## Metabolites in lung tissue of control mouse (Mus musculus) under ambient air (negative ion mode)

Lungs were taken from adult male C57BL/6J mice that drank plain water for two weeks and then breathed ambient air for three hours, and were collected a day later. The methanol extract was profiled by LC-MS/MS in negative ion mode. This mode favours free fatty acids, organic acids, oxidized lipids and sulfated or acidic compounds.

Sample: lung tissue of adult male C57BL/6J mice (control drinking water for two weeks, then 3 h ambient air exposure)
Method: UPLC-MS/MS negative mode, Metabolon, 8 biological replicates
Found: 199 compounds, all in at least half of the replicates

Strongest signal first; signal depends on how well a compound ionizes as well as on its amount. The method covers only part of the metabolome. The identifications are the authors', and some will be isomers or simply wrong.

| rank | compound | seen in |
| --- | --- | --- |
| 1 | Palmitic acid | 8/8 |
| 2 | Stearic acid | 8/8 |
| 3 | Linoleic acid | 8/8 |
| 4 | Palmitoleic acid | 8/8 |
| 5 | Arachidonic acid | 8/8 |
| 6 | DHA | 8/8 |
| 7 | 13-HODE or 9-HODE | 8/8 |
| 8 | Uric acid | 8/8 |
| 9 | Myristic acid | 8/8 |
| 10 | Taurine | 8/8 |
| 11 | 12-HETE | 8/8 |
| 12 | Pyroglutamic acid | 8/8 |
| 13 | Malic acid | 8/8 |
| 14 | Phosphate | 8/8 |
| 15 | FA 22:5 | 8/8 |
| 16 | FA 18:3 | 8/8 |
| 17 | FA 20:3 | 8/8 |
| 18 | FA 20:1 | 8/8 |
| 19 | FA 22:4 | 8/8 |
| 20 | FA 20:2 | 8/8 |
| 21 | FA 17:0 | 8/8 |
| 22 | Lactic acid | 8/8 |
| 23 | 17-HDoHE | 8/8 |
| 24 | EPA | 8/8 |
| 25 | MG 16:0 | 8/8 |
| 26 | 6-Keto-prostaglandin F1alpha | 8/8 |
| 27 | Uracil | 8/8 |
| 28 | Pentadecanoic acid | 8/8 |
| 29 | Hippuric acid | 8/8 |
| 30 | LPG 16:0 (tentative) | 8/8 |
| 31 | 12-HEPE | 8/8 |
| 32 | FA 17:1 | 8/8 |
| 33 | FA 20:0 | 8/8 |
| 34 | FA 12:0 | 8/8 |
| 35 | Oxalic acid | 8/8 |
| 36 | LPE 16:0 | 8/8 |
| 37 | LPS 18:0 (tentative) | 8/8 |
| 38 | 2'-AMP | 8/8 |
| 39 | Nonadecanoic acid | 8/8 |
| 40 | LPE P-16:0 (tentative) | 8/8 |
| 41 | MG 18:1 | 8/8 |
| 42 | 2-Hydroxypalmitic acid | 8/8 |
| 43 | Linoleamide | 8/8 |
| 44 | FA 22:1 | 8/8 |
| 45 | Glycerol | 8/8 |
| 46 | Histidine | 8/8 |
| 47 | FA 14:1 | 8/8 |
| 48 | MG 18:2 | 8/8 |
| 49 | FA 19:1 | 8/8 |
| 50 | Stearidonic acid | 8/8 |
| 51 | Creatine | 8/8 |
| 52 | 5-HETE | 8/8 |
| 53 | Prostaglandin E2 | 8/8 |
| 54 | 3'-AMP | 8/8 |
| 55 | FA 22:2 | 8/8 |
| 56 | LPE 18:1 | 8/8 |
| 57 | LPI 18:0 | 8/8 |
| 58 | FA 22:3 | 8/8 |
| 59 | Sedoheptulose 7-phosphate | 8/8 |
| 60 | Benzoic acid | 8/8 |
| 61 | LPE 20:4 (tentative) | 8/8 |
| 62 | 3-Phosphoglyceric acid | 8/8 |
| 63 | Uridine | 8/8 |
| 64 | 2-Hydroxystearic acid | 8/8 |
| 65 | Nonanoic acid | 8/8 |
| 66 | Palmitoyl ethanolamide | 8/8 |
| 67 | N-Palmitoyltaurine | 8/8 |
| 68 | S-Adenosylhomocysteine | 8/8 |
| 69 | LPE P-18:0 (tentative) | 8/8 |
| 70 | Glycerol 3-phosphate | 8/8 |
| 71 | 17-Methylstearic acid | 8/8 |
| 72 | 4-Pyridoxic acid | 8/8 |
| 73 | 5-KETE | 8/8 |
| 74 | Hypoxanthine | 8/8 |
| 75 | Sulfate (tentative) | 8/8 |
| 76 | Prostaglandin F2alpha | 8/8 |
| 77 | LPI 20:4 (tentative) | 8/8 |
| 78 | LPI 16:0 (tentative) | 8/8 |
| 79 | N-Acetylmethionine | 8/8 |
| 80 | 16-Hydroxypalmitic acid | 8/8 |
| 81 | FA 10:0 | 8/8 |
| 82 | 12,13-DiHOME | 8/8 |
| 83 | LPG 18:1 (tentative) | 8/8 |
| 84 | MG 17:0 | 8/8 |
| 85 | 6-Phosphogluconic acid | 8/8 |
| 86 | FA 6:0 | 8/8 |
| 87 | 1,5-Anhydroglucitol | 8/8 |
| 88 | LPE P-18:1 (tentative) | 8/8 |
| 89 | 9,10-DiHOME | 8/8 |
| 90 | Tartronic acid | 8/8 |
| 91 | MG 16:1 (tentative) | 8/8 |
| 92 | Azelaic acid | 8/8 |
| 93 | LPS 18:1 | 8/8 |
| 94 | Ergothioneine | 8/8 |
| 95 | N-Acetylthreonine | 8/8 |
| 96 | LPG 18:0 | 8/8 |
| 97 | Phosphoenolpyruvic acid | 8/8 |
| 98 | LPE 18:2 (tentative) | 8/8 |
| 99 | LPS 16:0 (tentative) | 8/8 |
| 100 | Oleoyl ethanolamide | 8/8 |
| 101 | LPE 18:0 (tentative) | 8/8 |
| 102 | Inosine | 8/8 |
| 103 | MG 14:0 | 8/8 |
| 104 | N-Stearoyltaurine | 8/8 |
| 105 | FAD | 8/8 |
| 106 | N-Acetyltaurine | 8/8 |
| 107 | MG 20:4 | 8/8 |
| 108 | Phenol sulfate | 8/8 |
| 109 | Methionine sulfoxide | 8/8 |
| 110 | Anserine | 8/8 |
| 111 | 3'-GMP | 8/8 |
| 112 | FA 12:1 | 8/8 |
| 113 | Indoxyl sulfate | 8/8 |
| 114 | FA 8:0 | 8/8 |
| 115 | Taurocholic acid | 8/8 |
| 116 | Tauromuricholic acid | 8/8 |
| 117 | LPS 18:2 (tentative) | 8/8 |
| 118 | LPC 20:4 (tentative) | 8/8 |
| 119 | 8-Hydroxyoctanoic acid | 8/8 |
| 120 | MG 22:6 | 8/8 |
| 121 | S-Adenosylmethionine | 8/8 |
| 122 | 3-(3-Sulfooxyphenyl)propanoic acid | 8/8 |
| 123 | Deoxycytidine | 8/8 |
| 124 | 3-(4-Hydroxyphenyl)lactic acid | 8/8 |
| 125 | 3-Hydroxydodecanoic acid | 8/8 |
| 126 | Thymine | 8/8 |
| 127 | Cinnamoylglycine | 8/8 |
| 128 | MG 20:3 | 8/8 |
| 129 | N-Oleoyltaurine | 8/8 |
| 130 | 3'-UMP | 8/8 |
| 131 | 4-Methyl-2-oxopentanoic acid | 8/8 |
| 132 | Catechol sulfate | 8/8 |
| 133 | N-Formylphenylalanine | 8/8 |
| 134 | FA 7:0 | 8/8 |
| 135 | 2,3-Diphosphoglyceric acid | 8/8 |
| 136 | Argininosuccinic acid | 8/8 |
| 137 | N-Acetylmethionine sulfoxide | 8/8 |
| 138 | Adenosine 3',5'-diphosphate | 8/8 |
| 139 | 2-Hydroxydecanoic acid | 8/8 |
| 140 | 2'-UMP (tentative) | 8/8 |
| 141 | 4-Hydroxynonenal-glutathione | 8/8 |
| 142 | Carnosine | 8/8 |
| 143 | 3-Hydroxydecanoic acid | 8/8 |
| 144 | 3-Hydroxyoctanoic acid | 8/8 |
| 145 | N-Formylmethionine | 8/8 |
| 146 | Equol sulfate | 8/8 |
| 147 | MG 15:0 | 7/8 |
| 148 | N-Acetylleucine | 8/8 |
| 149 | Isovalerylglycine | 8/8 |
| 150 | MG 22:6 (tentative) | 8/8 |
| 151 | S-Sulfocysteine | 8/8 |
| 152 | Phenylpyruvic acid | 8/8 |
| 153 | Daidzein | 8/8 |
| 154 | N-Acetylglycine | 8/8 |
| 155 | Sucrose | 7/8 |
| 156 | Cholic acid | 8/8 |
| 157 | ADP | 7/8 |
| 158 | Creatinine | 8/8 |
| 159 | N-Acetylphenylalanine | 8/8 |
| 160 | 4-Hydroxyphenylpyruvic acid | 8/8 |
| 161 | Guanosine | 8/8 |
| 162 | N-Acetylvaline | 8/8 |
| 163 | Hexanoylglycine | 8/8 |
| 164 | MG 20:2 | 8/8 |
| 165 | 2-Hydroxyhexanoic acid | 8/8 |
| 166 | 3-Phenylpropanoic acid | 8/8 |
| 167 | 7-Ketodeoxycholic acid | 7/8 |
| 168 | N2-Methylguanosine | 8/8 |
| 169 | Indolelactic acid | 7/8 |
| 170 | NAD+ | 8/8 |
| 171 | 2-Hydroxyoctanoic acid | 8/8 |
| 172 | Thiamine pyrophosphate | 8/8 |
| 173 | Deoxyinosine | 8/8 |
| 174 | cAMP | 8/8 |
| 175 | Indole-3-carboxylic acid | 8/8 |
| 176 | Isobutyrylglycine | 7/8 |
| 177 | Butyrylglycine | 8/8 |
| 178 | 4-Ethylphenyl sulfate | 7/8 |
| 179 | O-Sulfotyrosine | 8/8 |
| 180 | N-Acetylisoleucine | 8/8 |
| 181 | 2-Hydroxyisocaproic acid | 8/8 |
| 182 | N6-Carbamoylthreonyladenosine | 8/8 |
| 183 | 2-Hydroxy-3-methylvaleric acid | 8/8 |
| 184 | Dopamine sulfate | 8/8 |
| 185 | FMN | 8/8 |
| 186 | CDP | 8/8 |
| 187 | 2-Aminophenol sulfate | 8/8 |
| 188 | Dihydrobiopterin | 8/8 |
| 189 | 2-Oxindole-3-acetic acid | 8/8 |
| 190 | Phe-Gly | 8/8 |
| 191 | Kynurenic acid | 8/8 |
| 192 | Thiamine monophosphate | 8/8 |
| 193 | Ferulic acid 4-sulfate | 5/8 |
| 194 | 3-Hydroxypropylmercapturic acid | 7/8 |
| 195 | Salicyluric acid | 7/8 |
| 196 | N-Acetyltyrosine | 6/8 |
| 197 | Nicotinic acid | 4/8 |
| 198 | 1,2,3-Benzenetriol sulfate | 4/8 |
| 199 | 3-Methylhistidine | 4/8 |

Free fatty acids lead the list, with palmitic, stearic and linoleic acid at the top. Arachidonic acid and DHA follow, together with oxidized derivatives such as 13-/9-HODE and 12-HETE. Soy-derived compounds such as daidzein and equol sulfate come from the diet and its processing by gut bacteria.